## Eosinophil cationic protein 2 (Ear2), Mus musculus

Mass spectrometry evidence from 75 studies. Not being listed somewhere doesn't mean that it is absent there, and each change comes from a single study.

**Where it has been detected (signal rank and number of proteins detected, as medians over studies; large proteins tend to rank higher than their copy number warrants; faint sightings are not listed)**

blood myeloid cells [rank 25 of 6000 (1 study)]
lineage-negative bone marrow cells [rank 210 of 4000 (1 study)]
splenic red pulp macrophages [rank 280 of 6400 (1 study)]
intestinal dendritic cells [rank 110 of 580 (1 study)]
forearm bone [rank 480 of 6400 (1 study)]
calvaria [rank 410 of 4600 (1 study)]
bone marrow [rank 310 of 2600 (4 studies, 230 to 680)]
pelvis [rank 530 of 6100 (1 study)]
hepatocellular carcinoma tumor [rank 240 of 1100 (1 study)]
femur [rank 440 of 3700 (2 studies, 210 to 670)]
liver-recruited macrophages [rank 580 of 4600 (1 study)]
bronchoalveolar lavage fluid [rank 420 of 1900 (2 studies, 110 to 730)]
lung neutrophils [rank 720 of 3800 (1 study)]
preosteoclasts [rank 1000 of 5600 (1 study)]
bone marrow neutrophils [rank 1100 of 3400 (1 study)]
subcutaneous white adipose tissue [rank 1600 of 6900 (2 studies)]
bone marrow inflammatory monocytes [rank 1600 of 6700 (1 study)]
synovial fluid cells [rank 1100 of 3100 (1 study)]
stomach [rank 1900 of 7700 (1 study)]
bone marrow-derived dendritic cells [rank 1200 of 3200 (1 study)]
thymus [rank 2200 of 8000 (1 study)]
spleen [rank 2100 of 6800 (10 studies, middle half 670 to 3600)]
microglia [rank 2000 of 6300 (3 studies, 940 to 2600)]
colon [rank 2400 of 8200 (4 studies, 1700 to 3300)]
cecum [rank 1900 of 4200 (1 study)]
lung [rank 2400 of 6600 (7 studies, 1100 to 4200)]
intestine [rank 2900 of 7800 (2 studies, 2500 to 3300)]
epididymal white adipose tissue [rank 2700 of 5900 (2 studies, 2400 to 3000)]
peritoneal macrophages [rank 3100 of 6800 (1 study)]
peritoneal exudate cells [rank 2700 of 4700 (1 study)]
CD4+ T cells [rank 3300 of 7100 (3 studies, 2400 to 3300)]
ileum [rank 3100 of 6100 (1 study)]
skeletal muscle [rank 2400 of 3700 (1 study)]
soleus muscle [rank 2800 of 4200 (1 study)]
alveolar macrophages [rank 2800 of 4000 (1 study)]
lung tumor [rank 3300 of 5500 (1 study)]
thoracic aorta [rank 4100 of 7900 (1 study)]
small intestine [rank 4000 of 6900 (1 study)]
glomerulus [rank 4200 of 6300 (1 study)]
bone marrow-derived macrophages [rank 4400 of 6200 (5 studies, 900 to 5500)]
pancreas [rank 5000 of 7900 (1 study)]
subcutaneous adipose tissue [rank 6000 of 8700 (1 study)]

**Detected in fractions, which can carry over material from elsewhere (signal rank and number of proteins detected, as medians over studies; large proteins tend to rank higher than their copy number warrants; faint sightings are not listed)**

bone marrow neutrophils, neutrophil extracellular traps [rank 700 of 4600 (1 study)]
bone marrow neutrophils, neutrophil extracellular traps (Mus musculus with SFTS virus) [rank 990 of 4200 (1 study)]

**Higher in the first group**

distal colon of mice; treated vs untreated: 13× (n=8)
paraffin-embedded ileum of female C57BL/6 mice; Schistosoma mansoni infection (7 weeks) vs uninfected: quantified only in week 7 infected (n=3)
paraffin-embedded ileum of female C57BL/6 mice; 7 weeks vs 5 weeks after Schistosoma mansoni infection: quantified only in week 7 infected (n=3)
kidney of mice with hepatocyte-specific Uox deletion and control mice; liver-specific Uox knockout vs control: 3.1× (n=6)
liver of mice; CDAHFD vs regular chow: 3.4× (n=6)
liver of male C57BL/6 mice; CCl4 vs olive oil control: 2.5× (n=3)
livers of adult female mice after 24 h fasting; hepatocyte Tsc1 knockout with RagA GTP vs wild type: 1.7× (n=4)
lungs of adult mice with doxycycline-inducible Nedd4-2 deletion in lung epithelial cells and littermate controls; Nedd4-2 conditional knockout vs control, both on vehicle food: 3.5× (n=8)
lung of adult C57BL/6J mice; Adh5 knockout vs wild type, both bleomycin-treated: 1.6× (n=3)
pancreas of mice; cerulein-induced acute pancreatitis vs sham: 5.7× (n=6)
proximal colon of mice; treated vs untreated: 14× (n=8)
right ventricle of mice; Pkp2 conditional knockout vs control: 2.4× (n=5)
sciatic nerve of 4-week-old male mice; spared nerve injury vs sham surgery, 14 days after: 1.8× (n=6)
spleen of C57BL/6J mice; 4 weeks vs 1 week of age: 2.2× (n=10)
24 h urine collections from adult LRP2(fl/fl);apoE-Cre mice; proximal tubule megalin deletion vs Cre-negative control, before cardiac arrest and CPR: 4.9× (n=2)

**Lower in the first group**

FACS-sorted blood progenitor cells from mice; GATA-2 -77 enhancer mutant vs wild type: 3.3× (n=3)
bronchoalveolar lavage fluid of mice; LPS (48 h) vs unchallenged, wild type mice: 2.3×
bronchoalveolar lavage fluid of mice; LPS (48 h) vs unchallenged, mannose receptor knockout mice: 2.3×
CD8+ T cells from wild-type mice; CD3/CD28 stimulation for 48 h vs not stimulated, Foxk1 knockout: quantified only in KO unstimulated (n=4)
liver of male C57BL/6 mice; NPLC0393 vs no NPLC0393, both with CCl4: 1.3× (n=3)
liver of C57BL/6J mice; 4 weeks vs 1 week of age: 3.9× (n=10)
lungs of adult mice with doxycycline-inducible Nedd4-2 deletion in lung epithelial cells and littermate controls; pirfenidone vs vehicle in Nedd4-2 conditional knockout mice: 3× (n=8)
subcutaneous white adipose tissue of adult male C57BL/6 mice; high-fat diet vs control diet: 3.4× (n=6)
subcutaneous white adipose tissue of adult male C57BL/6 mice; high-fat diet in low responders vs control diet: 2.5× (n=5)
subcutaneous white adipose tissue of male C57BL/6J mice; cold (5 °C) vs thermoneutral (30 °C), 3 weeks: 2.3× (n=5)

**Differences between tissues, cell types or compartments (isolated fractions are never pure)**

Mus musculus; thymus vs spleen: quantified only in spleen (n=3)